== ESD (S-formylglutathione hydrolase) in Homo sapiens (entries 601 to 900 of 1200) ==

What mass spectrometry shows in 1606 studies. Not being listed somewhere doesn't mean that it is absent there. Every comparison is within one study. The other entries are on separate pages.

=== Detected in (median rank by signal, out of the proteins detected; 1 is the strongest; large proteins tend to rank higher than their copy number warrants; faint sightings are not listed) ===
adipocytes — rank 800 of 3700 (2 studies, 720 to 880)
HK-2 cells (Homo sapiens with Severe acute respiratory syndrome coronavirus 2) — rank 870 of 4300 (1 study)
SK-N-SH cells — rank 760 of 3300 (1 study)
SW480 cells — rank 1100 of 6500 (9 studies, middle half 570 to 1800)
AMO-1 cells — rank 830 of 3900 (2 studies, 470 to 1200)
CD8+ T cells — rank 680 of 2600 (3 studies, 320 to 710)
NALM-6 cells — rank 1200 of 8100 (1 study)
synovial membrane — rank 1100 of 7000 (1 study)
AC16 cells (Homo sapiens with Severe acute respiratory syndrome coronavirus 2) — rank 880 of 4400 (1 study)
WPMY-1 cells — rank 740 of 3100 (1 study)
iPSC-derived neural cells — rank 1200 of 8300 (1 study)
H1944 cells — rank 690 of 2700 (1 study)
lung adenocarcinoma cells — rank 1100 of 7100 (2 studies, 620 to 1600)
regulatory T cells — rank 740 of 3100 (1 study)
liver spheroids — rank 810 of 3700 (2 studies, 520 to 1100)
pleura — rank 1000 of 5500 (1 study)
parietal cortex — rank 820 of 3700 (1 study)
SUIT-2 cells — rank 650 of 2300 (2 studies, 590 to 710)
LPS141 cells — rank 1100 of 6600 (1 study)
A549 cells (Homo sapiens with Influenza A virus) — rank 1200 of 7100 (4 studies, 720 to 3500)
sweat — rank 420 of 920 (2 studies, 410 to 420)
MOLT-16 cells — rank 800 of 3400 (1 study)
bronchial epithelial cells — rank 840 of 3700 (3 studies, 440 to 1300)
intermediate monocytes — rank 890 of 4100 (1 study)
dermal microvascular endothelial cells — rank 1100 of 6700 (2 studies, 680 to 1600)
myospheres — rank 690 of 2500 (1 study)
TEX cells — rank 1100 of 6800 (1 study)
bone marrow stromal stem cells — rank 850 of 3700 (1 study)
C3A cells — rank 820 of 3400 (1 study)
U251 cells — rank 1000 of 5400 (3 studies, 320 to 1200)
QH cells — rank 830 of 3500 (1 study)
SGBS preadipocytes — rank 720 of 2600 (1 study)
pancreas — rank 720 of 2600 (7 studies, 140 to 870)
surgical drain fluid — rank 580 of 1700 (1 study)
nasal mucosa — rank 700 of 2400 (2 studies, 370 to 1000)
LN-229 cells — rank 630 of 2000 (2 studies, 390 to 870)
peripheral blood mononuclear cells — rank 1100 of 5900 (5 studies, 280 to 1700)
placental villi — rank 810 of 3200 (1 study)
colon cancer cells — rank 1100 of 6100 (1 study)
NCI-H2030 cells — rank 1100 of 5600 (2 studies, 740 to 1400)
T-ALL cells — rank 980 of 4800 (2 studies, 950 to 1000)
uterine fluid — rank 700 of 2400 (1 study)
outer annulus fibrosus — rank 550 of 1500 (1 study)
MCF7 and T47D cells — rank 1200 of 7400 (1 study)
OECM-1 cells — rank 1200 of 6700 (1 study)
B-ALL cells — rank 610 of 1800 (1 study)
H4 cells — rank 1000 of 5100 (1 study)
LNCaP-abl cells — rank 620 of 1900 (1 study)
meninges — rank 760 of 2800 (2 studies, 660 to 860)
SU-DIPGXIII cells — rank 740 of 2600 (1 study)
MM6 cells — rank 1100 of 5900 (1 study)
SK-BR-3 cells — rank 1100 of 5600 (3 studies, 710 to 3600)
brain parenchyma — rank 350 of 570 (1 study)
SeAx cells — rank 860 of 3500 (1 study)
Huh7 cells (Homo sapiens with Severe acute respiratory syndrome coronavirus 2) — rank 1100 of 5900 (2 studies, 860 to 1400)
BT-549 cells — rank 1100 of 5900 (4 studies, 720 to 1500)
Caco-2 cells (Homo sapiens with Severe acute respiratory syndrome coronavirus 2) — rank 1000 of 5100 (4 studies, 470 to 1500)
GSC456 glioblastoma stem cells — rank 1200 of 7000 (1 study)
HPAF-II cells — rank 770 of 2700 (3 studies, 760 to 870)
nasal secretions — rank 560 of 1400 (1 study)
MNT-1 cells — rank 1100 of 5800 (2 studies, 610 to 1700)
ECRF24 cells — rank 860 of 3300 (1 study)
OSU-CLL cells — rank 430 of 840 (1 study)
pericytes (Homo sapiens with Human immunodeficiency virus 1 with Severe acute respiratory syndrome coronavirus 2) — rank 1200 of 6500 (1 study)
SNU-387 cells — rank 1200 of 6300 (2 studies, 810 to 1600)
D283 Med cells — rank 1500 of 9600 (1 study)
CD8+ CAR-T cells — rank 1200 of 6400 (1 study)
RKO cells — rank 1100 of 5200 (9 studies, middle half 870 to 1500)
RD cells (Homo sapiens with Enterovirus A71) — rank 770 of 2600 (1 study)
SK-N-BE(2) cells (Homo sapiens with Human alphaherpesvirus 3) — rank 1100 of 5600 (1 study)
1321N1 cells — rank 1600 of 11000 (1 study)
activated CD4+ T cells — rank 890 of 3400 (1 study)
Expi293F cells — rank 890 of 3400 (1 study)
PC-3 and PC-3M cells — rank 790 of 2600 (1 study)
NCI-H1568 cells — rank 1300 of 7200 (1 study)
iPSC-derived astrocytes — rank 1300 of 6800 (4 studies, 310 to 2300)
HK-2 cells — rank 1000 of 4600 (2 studies, 460 to 1600)
pericytes (Homo sapiens with Severe acute respiratory syndrome coronavirus 2) — rank 1200 of 6500 (1 study)
patient-derived tumoroids — rank 1300 of 6600 (1 study)
NP/inner annulus fibrosus — rank 490 of 990 (1 study)
spleen — rank 890 of 3200 (1 study)
LM2 cells — rank 1300 of 7400 (1 study)
olfactory mucosa — rank 910 of 3300 (1 study)
MDA-MB-231-LM2 cells — rank 1200 of 5600 (1 study)
ocular surface — rank 630 of 1600 (1 study)
2102Ep cells — rank 890 of 3200 (1 study)
THP-1 cells (Homo sapiens with Mycobacterium marinum) — rank 870 of 3100 (1 study)
neuroblastoma cells — rank 980 of 3800 (1 study)
intrahepatic cholangiocarcinoma cell lines — rank 820 of 2700 (1 study)
C-28/I2 cells — rank 980 of 3800 (1 study)
3D bone model — rank 920 of 3300 (1 study)
HSMM-C3 cells — rank 1000 of 4100 (1 study)
OVCAR-3 cells — rank 1500 of 8700 (2 studies, 500 to 2500)
valve interstitial cells — rank 1400 of 7600 (1 study)
follicular fluid — rank 500 of 980 (1 study)
NCI-H838 cells — rank 890 of 3100 (1 study)
oral squamous cell carcinoma — rank 1100 of 4600 (1 study)
DLD-1 cells — rank 1000 of 4200 (8 studies, middle half 640 to 1100)
Capan-2 cells — rank 780 of 2400 (3 studies, 720 to 930)
cerebrospinal fluid — rank 540 of 1100 (4 studies, 470 to 760)
cultured cancer cells — rank 1500 of 8300 (1 study)
menstrual blood-derived mesenchymal stem cells — rank 570 of 1300 (1 study)
vertebral bone marrow — rank 440 of 760 (1 study)
MDA-MB-231 cells — rank 1100 of 4300 (36 studies, middle half 720 to 1400)
trophectoderm stem cells — rank 890 of 3000 (1 study)
MUTZ-3 cells — rank 1000 of 4200 (1 study)
tubulointerstitium — rank 580 of 1300 (1 study)
HCA2 fibroblasts — rank 720 of 2000 (1 study)
proximal colon — rank 640 of 1600 (1 study)
esophageal epithelium — rank 820 of 2500 (1 study)
cervical squamous cell carcinoma cells — rank 1300 of 6300 (1 study)
DKFZ-BT40 cells — rank 1200 of 5600 (1 study)
endometrial organoids — rank 540 of 1100 (1 study)
CFPAC-1 cells — rank 770 of 2200 (2 studies, 710 to 830)
Calu-3 cells — rank 1400 of 7400 (2 studies, 880 to 2000)
ChiPS4 cells — rank 1000 of 3900 (1 study)
wound fluid — rank 460 of 750 (1 study)
giant cell tumor of bone cells — rank 1400 of 7000 (1 study)
fibroblastic foci — rank 750 of 2000 (2 studies, 610 to 880)
lymphoblastoid cells — rank 1000 of 3600 (2 studies, 700 to 1300)
K029A cells — rank 1400 of 6600 (1 study)
distal colon — rank 660 of 1600 (1 study)
intestine — rank 780 of 2200 (1 study)
3D intestinal model (Homo sapiens with Entamoeba histolytica) — rank 590 of 1200 (1 study)
low-density neutrophils — rank 960 of 3200 (1 study)
vertebra bone marrow — rank 1200 of 5400 (1 study)
terminal ileum — rank 660 of 1500 (1 study)
kidney tubules — rank 1200 of 5000 (1 study)
esophagus — rank 900 of 2800 (4 studies, 580 to 1800)
testis — rank 1100 of 3900 (2 studies, 420 to 1700)
HCC38 cells — rank 530 of 960 (1 study)
HPAC cells — rank 840 of 2400 (3 studies, 230 to 1000)
OCI-AML3 cells — rank 1100 of 4300 (3 studies, 1100 to 1500)
pancreatic tumor stroma — rank 760 of 1900 (1 study)
BeWo b30 cells — rank 1100 of 4000 (1 study)
COR-L24 cells — rank 1600 of 8500 (1 study)
HPDE cells — rank 880 of 2500 (1 study)
HCC1937 cells — rank 1100 of 4100 (1 study)
dermal lymphatic endothelial cells — rank 1200 of 4600 (1 study)
fibroblasts (Homo sapiens with Murine respirovirus) — rank 1500 of 7300 (1 study)
small intestine epithelium — rank 530 of 890 (1 study)
stem cell-derived cerebral organoids — rank 1300 of 5600 (1 study)
JJN-3 cells — rank 1600 of 8400 (1 study)
pancreatic ductal adenocarcinoma xenograft (Homo sapiens with Mus musculus) — rank 940 of 2800 (1 study)
maternal-fetal contact region — rank 620 of 1200 (1 study)
epiretinal membrane — rank 610 of 1200 (1 study)
placenta — rank 710 of 1600 (3 studies, 600 to 770)
NT2-D1 cells — rank 1200 of 4800 (1 study)
SiHa cells (Homo sapiens with Human papillomavirus type 16) — rank 1100 of 3900 (1 study)
PL45 cells — rank 900 of 2500 (1 study)
KM12 cells — rank 1300 of 5500 (2 studies, 270 to 2400)
EBC-1 cells — rank 1300 of 5000 (2 studies, 700 to 1900)
LN-18 cells — rank 860 of 2300 (1 study)
hepatic stellate cells — rank 1500 of 6400 (1 study)
KBM-7 cells — rank 1600 of 7500 (1 study)
B cells — rank 980 of 2900 (3 studies, 380 to 1700)
osteosarcoma cells — rank 1500 of 7100 (1 study)
H4 neuroglioma cells — rank 1100 of 3500 (1 study)
olfactory neuroepithelial cells — rank 990 of 2900 (1 study)
iPSC-derived neural stem cells (Homo sapiens with Dengue virus) — rank 710 of 1500 (1 study)
NUGC cells — rank 880 of 2200 (1 study)
HFE cells — rank 760 of 1700 (1 study)
ovarian clear cell carcinoma cells — rank 1400 of 6100 (1 study)
OE19 cells — rank 1100 of 3200 (1 study)
MDA-MB-415 cells — rank 1200 of 4000 (1 study)
iPSC-derived neural stem cells — rank 720 of 1500 (1 study)
HFF-1 cells (Homo sapiens with Human betaherpesvirus 5) — rank 1300 of 5100 (1 study)
SK-MEL-28 cells — rank 1600 of 7000 (2 studies, 1400 to 1700)
UPMM2 cells — rank 1000 of 3000 (1 study)
OMM2.3 cells — rank 1100 of 3300 (1 study)
DKFZ-BT66 cells — rank 1500 of 5700 (1 study)
JSQ-3 cells — rank 1100 of 3300 (1 study)
gingival crevicular fluid — rank 580 of 880 (1 study)
endometrial stromal cells — rank 690 of 1300 (1 study)
amniotic fluid cells — rank 920 of 2200 (2 studies, 790 to 1100)
A549 cells (Homo sapiens with Human adenovirus C serotype 5) — rank 1500 of 5600 (1 study)
mature scar — rank 740 of 1400 (1 study)
entorhinal cortex — rank 1400 of 4800 (1 study)
gingiva — rank 750 of 1400 (1 study)
1BR3-hTERT cells — rank 1700 of 7400 (1 study)
SCC61 cells — rank 1100 of 3300 (1 study)
lung airway cells — rank 760 of 1500 (1 study)
bone marrow plasma cells — rank 1400 of 4900 (2 studies, 1200 to 1600)
embryoid bodies — rank 1700 of 7200 (1 study)
saliva — rank 630 of 1000 (2 studies, 450 to 810)
macrophages — rank 1200 of 3600 (2 studies, 660 to 1700)
metastatic pancreatic ductal adenocarcinoma tumor — rank 1700 of 7000 (1 study)
breast lobules — rank 600 of 900 (1 study)
GP2d cells — rank 1600 of 6200 (1 study)
NCI-H1975 cells — rank 1500 of 5500 (2 studies, 1400 to 1600)
inner annulus fibrosus — rank 630 of 970 (1 study)
A-498 cells — rank 1500 of 5300 (2 studies, 840 to 2100)
pancreatic tumor epithelium — rank 1100 of 3200 (1 study)
sputum — rank 960 of 2200 (2 studies, 630 to 1300)
OE33 cells — rank 1400 of 4600 (2 studies, 1200 to 1600)
HaCaT cells (Homo sapiens with Human alphaherpesvirus 1) — rank 1600 of 5800 (1 study)
hepatic progenitor cells — rank 1200 of 3400 (1 study)
aortic smooth muscle cells — rank 1500 of 5300 (1 study)
NCM460 cells — rank 770 of 1300 (1 study)
tumor-associated macrophages — rank 1400 of 4700 (2 studies, 590 to 2300)
HFF cells infected with parasites (Toxoplasma gondii with Homo sapiens) — rank 1300 of 4000 (1 study)
NCI-H929 cells — rank 1900 of 8500 (1 study)
cortical neurons — rank 980 of 2200 (1 study)
HCT-15 cells — rank 1600 of 5900 (2 studies, 1400 to 1900)
PNT1A cells — rank 1500 of 5300 (1 study)
mesangial cells — rank 1800 of 6800 (1 study)
decidua — rank 930 of 1900 (1 study)
urine — rank 990 of 2100 (4 studies, 790 to 1200)
MDA-MB-468 cells — rank 1600 of 5600 (5 studies, 530 to 2300)
3D intestinal model — rank 710 of 1100 (1 study)
urothelial tumor cells — rank 1300 of 3700 (1 study)
H1688 cells — rank 1000 of 2200 (1 study)
iPSC-derived neural stem cells (Homo sapiens with Zika virus) — rank 850 of 1500 (1 study)
astrocytes (Homo sapiens with Severe acute respiratory syndrome coronavirus 2) — rank 1700 of 5600 (1 study)
ERα-CALUX cells — rank 1600 of 4700 (1 study)
lung alveoli — rank 930 of 1700 (1 study)
BEAS-2B cells — rank 1100 of 2500 (3 studies, 610 to 1700)
honeycomb cyst airway — rank 1400 of 3500 (1 study)
H9 embryonic stem cells — rank 1600 of 4600 (1 study)
astrocytes (Homo sapiens with Human immunodeficiency virus 1 with Severe acute respiratory syndrome coronavirus 2) — rank 1700 of 5600 (1 study)
MCF7-TR cells — rank 820 of 1300 (1 study)
exocrine pancreas parenchyma — rank 1100 of 2500 (1 study)
SW1710 cells — rank 1200 of 2500 (1 study)
duodenum — rank 890 of 1500 (1 study)
glioblastoma primary cells — rank 1300 of 3200 (1 study)
OV231 cells — rank 2000 of 7200 (1 study)
NLF cells — rank 1400 of 3600 (1 study)
astrocytes — rank 1500 of 4000 (3 studies, 540 to 1500)
SW480 and SW620 cells — rank 1400 of 3700 (1 study)
ABC-1 cells — rank 1400 of 3300 (1 study)
CD4+ CAR-T cells — rank 1700 of 5100 (1 study)
middle temporal gyrus — rank 1400 of 3200 (1 study)
KYSE-270 cells — rank 2200 of 8300 (1 study)
embryonic stem cells — rank 2000 of 7100 (6 studies, 480 to 2900)
temporal artery — rank 1600 of 4200 (1 study)
CHME3 cells — rank 1500 of 3800 (1 study)
fibroblasts (Homo sapiens with Human betaherpesvirus 5) — rank 2000 of 6900 (1 study)
CuFi-5 cells — rank 1500 of 3700 (1 study)
RT-112 cells — rank 1200 of 2600 (2 studies, 970 to 1500)
CA1 region of hippocampus — rank 1800 of 5300 (1 study)
Hs 578T cells — rank 1900 of 5600 (2 studies, 1500 to 2200)
hepatocyte-like cells — rank 1400 of 3300 (1 study)
proximal tubular epithelial cells — rank 2000 of 6400 (1 study)
Burkitt lymphoma tumor — rank 1700 of 4900 (1 study)
BPH1 cells — rank 1000 of 1600 (1 study)
OCI-Ly1 cells — rank 2200 of 7900 (1 study)
HMC3 cells — rank 2300 of 8100 (2 studies, 1000 to 3500)
RERF-LC-KJ cells — rank 1400 of 3300 (1 study)
pancreatic ductal adenocarcinoma cells — rank 950 of 1400 (1 study)
SCC-25 cells — rank 1500 of 3300 (1 study)
oocytes — rank 1100 of 1900 (1 study)
SF188 cells — rank 1400 of 2800 (1 study)
HCCLM3 cells — rank 2000 of 5800 (1 study)
temporal cortex — rank 1800 of 4800 (2 studies, 1800 to 1900)
AGS cells — rank 1900 of 5300 (3 studies, 1200 to 2100)
occipital artery — rank 1700 of 4200 (1 study)
gastric tumor stroma — rank 1100 of 1500 (1 study)
naive pluripotent stem cells — rank 1800 of 4300 (1 study)
VM-Cub-1 cells — rank 1400 of 2400 (1 study)
NCI-H23 cells — rank 2000 of 5400 (2 studies, 490 to 3600)
MKN cells — rank 1300 of 2200 (1 study)
pheochromocytoma cells — rank 1700 of 3600 (1 study)
SU.86.86 cells — rank 2500 of 7900 (1 study)
melanoma tumor — rank 1500 of 2700 (1 study)
sensorimotor cortex — rank 1600 of 3200 (1 study)
UPMM3 cells — rank 1600 of 3200 (1 study)
KMS-34 cells — rank 2000 of 4700 (1 study)
MM.1S cells — rank 2200 of 5600 (8 studies, middle half 1700 to 2500)
BT-474 cells — rank 2300 of 5800 (4 studies, 2100 to 4000)
urothelial tumoroids — rank 1900 of 3800 (1 study)
KM12C cells — rank 2600 of 6800 (1 study)
MFM223 and MDA-MB-231 cells — rank 2600 of 6900 (1 study)
hESC-derived organoids — rank 2700 of 7200 (1 study)
pluripotent stem cells — rank 2400 of 5600 (1 study)
RPMI-8226 cells — rank 2500 of 6200 (2 studies, 1300 to 3700)
HSC-6 cells — rank 1800 of 3200 (1 study)
HFE145 cells — rank 1600 of 2400 (1 study)
VL-17A cells — rank 2600 of 6100 (1 study)
dental plaque (microbial community with Homo sapiens) — rank 1700 of 2500 (1 study)
Huh7 cells (Homo sapiens with SARS coronavirus) — rank 2900 of 6500 (1 study)
PEO1 cells — rank 2900 of 6300 (1 study)
451Lu cells — rank 2500 of 4000 (1 study)
KM12SM cells — rank 3200 of 6700 (1 study)
RH36 cells — rank 2600 of 4300 (1 study)
Purkinje cells — rank 2400 of 3400 (1 study)
N/TERT-1 keratinocytes — rank 3600 of 6900 (1 study)
Huh7 cells (Homo sapiens with MERS coronavirus) — rank 3700 of 6900 (1 study)
bile duct — rank 3200 of 4600 (1 study)
BT-20 cells — rank 4300 of 8100 (1 study)

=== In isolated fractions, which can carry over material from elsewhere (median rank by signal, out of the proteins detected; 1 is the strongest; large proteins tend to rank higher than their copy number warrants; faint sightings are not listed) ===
IMR-90 cells, insoluble fraction — rank 99 of 7300 (1 study)
kidney organoids, extracellular matrix — rank 71 of 3500 (1 study)
IMR-90 cells, soluble fraction — rank 130 of 7100 (1 study)
retina, lysis buffer extract — rank 100 of 4400 (1 study)
retina, extracellular vesicles — rank 65 of 1300 (1 study)
seminal plasma, extracellular vesicles — rank 100 of 2200 (1 study)
U937 cells, culture medium — rank 99 of 2100 (1 study)
breast adipose tissue, extracellular vesicles — rank 110 of 2300 (1 study)
fibroblasts, cytosol (Homo sapiens with Murine respirovirus) — rank 200 of 5900 (1 study)
fibroblasts, cytosol — rank 200 of 6100 (1 study)
retina, RIPA buffer extract — rank 180 of 4600 (1 study)